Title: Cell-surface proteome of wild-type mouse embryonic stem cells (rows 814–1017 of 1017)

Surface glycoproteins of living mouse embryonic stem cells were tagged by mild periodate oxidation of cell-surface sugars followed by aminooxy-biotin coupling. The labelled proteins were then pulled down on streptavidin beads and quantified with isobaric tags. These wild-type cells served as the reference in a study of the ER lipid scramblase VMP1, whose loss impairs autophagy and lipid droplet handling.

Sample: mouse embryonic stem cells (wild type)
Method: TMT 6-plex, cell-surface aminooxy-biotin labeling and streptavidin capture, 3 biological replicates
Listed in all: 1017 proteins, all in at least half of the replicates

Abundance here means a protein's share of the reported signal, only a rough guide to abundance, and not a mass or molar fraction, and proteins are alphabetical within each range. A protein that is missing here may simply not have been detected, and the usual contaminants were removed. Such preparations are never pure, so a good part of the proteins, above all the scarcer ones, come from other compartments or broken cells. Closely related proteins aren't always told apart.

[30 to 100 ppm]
Abca7	known location: cell membrane and Golgi
Abhd12	known location: endoplasmic reticulum and mitochondrion
Ackr3	known location: cell membrane and early endosome
Aco2	known location: mitochondrion
Actn1	known location: cytoplasm and cytoskeleton
Adam19	known location: membrane
Adgrl1	known location: cell membrane and cell projection
Aldh18a1	known location: mitochondrion
Ankh	known location: cell membrane
Arl6ip4	known location: nucleus and nucleolus
Armh4	known location: membrane
Atp1a3	known location: cell membrane
Atp9b/Atp9a	known location: Golgi
Aup1	known location: endoplasmic reticulum and lipid droplet
B4galnt3	known location: Golgi
Bcl2l13	known location: mitochondrion
Cacybp	known location: nucleus and cytoplasm
Capn5
Capzb	known location: cytoplasm and cytoskeleton
Cat	known location: peroxisome
Cd37	known location: cell membrane
Cd44	known location: cell membrane and cell projection
Ckb	known location: cytoplasm and cytosol
Clcn5	known location: Golgi and endosome membrane
Cnp	known location: membrane and melanosome
Csrp2	known location: nucleus
Dcbld1	known location: membrane
Dcbld2	known location: membrane
Ddb1	known location: cytoplasm and nucleus
Ddr2	known location: cell membrane
Ddx5/Ddx17	known location: nucleus and nucleolus
Derl2	known location: endoplasmic reticulum
Dhcr24	known location: endoplasmic reticulum and Golgi
Dip2b	known location: cell projection and dendrite
Dync1h1	known location: cytoplasm and cytoskeleton
Ei24	known location: nucleus and cytoplasm
Eif2s1	known location: cytoplasm and stress granule
Emc7	known location: endoplasmic reticulum
Epb41l4a	known location: cytoplasm and cytoskeleton
Ero1a	known location: endoplasmic reticulum and Golgi
Fads1	known location: endoplasmic reticulum and mitochondrion
Flot2	known location: cell membrane and membrane
Galnt11	known location: Golgi
Gcat	known location: mitochondrion and nucleus
Gpr19	known location: cell membrane
Grtp1
Hal
Hat1	known location: nucleus and mitochondrion
Hgs	known location: cytoplasm and early endosome membrane
Hip1	known location: cytoplasm and nucleus
Hm13	known location: endoplasmic reticulum and membrane
Hspa13	known location: microsome and endoplasmic reticulum
Iars2	known location: mitochondrion
Idh1	known location: cytoplasm and cytosol
Ikbip	known location: endoplasmic reticulum
Il1rap	known location: cell membrane and secreted
Ipo7	known location: cytoplasm and nucleus
Ktn1	known location: endoplasmic reticulum
Lgr4	known location: cell membrane
Lrig1/Lrig2/Lrig3	known location: cell membrane
Lrp1b	known location: membrane
Luc7l
Mboat7	known location: endoplasmic reticulum
Mcm3	known location: nucleus and chromosome
Megf8	known location: membrane
Mfn1	known location: mitochondrion
Mfsd5	known location: cell membrane
Mlec	known location: endoplasmic reticulum
Msto1	known location: mitochondrion and cytoplasm
Mtarc2	known location: mitochondrion and peroxisome
Mtdh	known location: endoplasmic reticulum and nucleus
Myl6
Ndufa10	known location: mitochondrion
Ngdn	known location: nucleus and nucleolus
Npepps	known location: cytoplasm and cytosol
Nudc	known location: cytoplasm and cytoskeleton
Nup93	known location: nucleus and nuclear pore complex
Ogdh	known location: mitochondrion and nucleus
Opa1	known location: mitochondrion
Os9	known location: endoplasmic reticulum
P4ha1	known location: endoplasmic reticulum
Paics
Pald1	known location: cytoplasm and cytosol
Palm3	known location: cytoplasm and cell membrane
Parp1	known location: chromosome and nucleus
Pdha1	known location: mitochondrion
Pgam1
Pgrmc2	known location: membrane and nucleus
Pigs	known location: endoplasmic reticulum
Pip4k2b	known location: endoplasmic reticulum and cell membrane
Plaa	known location: nucleus and cytoplasm
Plcd1
Plod3	known location: rough endoplasmic reticulum and endoplasmic reticulum
Pmpca	known location: mitochondrion
Pnisr	known location: nucleus
Ppa1	known location: cytoplasm
Ppid	known location: cytoplasm and nucleus
Ppp1ca/Ppp1cb/Ppp1cc	known location: cytoplasm and nucleus
Prkar1a/Prkar1b	known location: cell membrane
Prmt1	known location: nucleus and nucleoplasm
Prom1	known location: apical cell membrane and cell projection
Prpf38a	known location: nucleus
Psmb1	known location: cytoplasm and nucleus
Psmd2
Psme1
Ptprk	known location: membrane
Q8C708 (Transmembrane protein C16orf54 homolog)	known location: membrane
Rab10	known location: cytoplasmic vesicle membrane and Golgi
Rab23	known location: cell membrane and cytoplasm
Rab5b	known location: cell membrane and early endosome membrane
Ranbp1
Rbm25	known location: nucleus and cytoplasm
Rcn1	known location: endoplasmic reticulum
Reck	known location: cell membrane
Rer1	known location: Golgi
Rftn1/Rftn2	known location: cell membrane and cytoplasm
Rhoa/Rhoc/Rhob	known location: cell membrane and cytoplasm
Rnh1	known location: cytoplasm and nucleus
Rps20	known location: cytoplasm
Rsrc1	known location: nucleus and cytoplasm
Sacm1l	known location: endoplasmic reticulum and Golgi
Sae1	known location: nucleus
Sdc4	known location: membrane and secreted
Serinc1	known location: endoplasmic reticulum
Slc17a5	known location: basolateral cell membrane and cytoplasmic vesicle
Slc29a3	known location: lysosome and late endosome membrane
Slc35a5	known location: Golgi
Smpd4	known location: endoplasmic reticulum and Golgi
Srek1	known location: nucleus
Stip1	known location: cytoplasm and nucleus
Tek	known location: cell membrane and cell junction
Timmdc1	known location: mitochondrion
Tlr2	known location: cell membrane and cytoplasmic vesicle
Tmed1	known location: cell membrane and endoplasmic reticulum
Tmem94	known location: endoplasmic reticulum
Uqcrh	known location: mitochondrion
Usp5	known location: cytoplasm and stress granule
Vim/Krt7/Des	known location: cytoplasm and cytoskeleton
Xk	known location: endoplasmic reticulum

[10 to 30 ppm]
Abcc10	known location: cell membrane and basolateral cell membrane
Acad9	known location: mitochondrion
Acsl3	known location: mitochondrion and peroxisome
Ap2s1	known location: cell membrane and membrane
Bax	known location: mitochondrion and cytoplasm
Brd9	known location: nucleus
Celsr1	known location: cell membrane
Cmtm6	known location: cell membrane and early endosome membrane
Copa	known location: cytoplasm and Golgi
Ctps1	known location: cytoplasm and cytosol
Cul2	known location: nucleus
Denr	known location: cytoplasm
Eif4g1	known location: cytoplasm and nucleus
Enpp4	known location: cell membrane
Epb41l1	known location: cytoplasm and cytoskeleton
Erp44	known location: endoplasmic reticulum
Etfdh	known location: mitochondrion
Gfm2	known location: mitochondrion
Gnas	known location: cell membrane
Hadhb	known location: mitochondrion and endoplasmic reticulum
Hgsnat	known location: lysosome
Hmox2	known location: microsome membrane and endoplasmic reticulum
Hsph1	known location: cytoplasm and nucleus
Lrrc8d	known location: cell membrane and endoplasmic reticulum
Mcu	known location: mitochondrion
Mthfd1	known location: cytoplasm
Nucb1	known location: Golgi and cytoplasm
Ogfod3	known location: membrane
Otub1	known location: cytoplasm
Pabpc1	known location: cytoplasm and stress granule
Peg10	known location: extracellular vesicle membrane and cytoplasm
Plxna2	known location: cell membrane
Pm20d1	known location: secreted
Ppil4	known location: nucleus
Psmb5	known location: cytoplasm and nucleus
Rab11a/Rab11b	known location: cell membrane and endosome membrane
Rps11	known location: cytoplasm and nucleus
S1pr2	known location: cell membrane
Skp1
Slc52a2	known location: cell membrane
Snap23	known location: cell membrane and synapse
Sptan1	known location: cytoplasm and cytoskeleton
Stard3nl	known location: late endosome membrane
Tbrg4	known location: mitochondrion
Tex101	known location: cell membrane and membrane raft
Uba2	known location: cytoplasm and nucleus
Ubr4	known location: cytoplasm and cytoskeleton
Xxylt1	known location: endoplasmic reticulum
Zc3h4	known location: chromosome
Zmpste24	known location: endoplasmic reticulum and nucleus

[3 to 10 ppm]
Bzw2	known location: cytoplasm
Daam1/Daam2	known location: cytoplasm and cytoskeleton
Ddx19a	known location: cytoplasm and nucleus
Fkbp8	known location: mitochondrion
Flrt2	known location: cell membrane and endoplasmic reticulum
Magt1	known location: cell membrane and endoplasmic reticulum
Mcm7	known location: nucleus and chromosome
Pip5k1a	known location: cell membrane and cytoplasm
Pitpnb	known location: Golgi and endoplasmic reticulum
Psmc2	known location: cytoplasm
Rab9a/Rab9b	known location: cell membrane and endoplasmic reticulum
Tmem132a	known location: Golgi and endoplasmic reticulum
Tomm20	known location: mitochondrion
Xpnpep2	known location: cell membrane

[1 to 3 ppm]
Faf2	known location: cytoplasm and lipid droplet